## N-alpha-acetyltransferase 25, NatB auxiliary subunit (naa25) in Danio rerio

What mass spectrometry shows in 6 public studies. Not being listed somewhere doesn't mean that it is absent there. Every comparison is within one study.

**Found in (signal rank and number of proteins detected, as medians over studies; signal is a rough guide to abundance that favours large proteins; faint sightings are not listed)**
  sperm: no. 1500 of 4700 (1 study)
  PAC2 cells: no. 2700 of 6400 (1 study)
  embryo: no. 3100 of 7700 (1 study)
  larva: no. 3100 of 6000 (1 study)
  liver: no. 3300 of 5200 (1 study)
  larval trunk: no. 3600 of 5700 (1 study)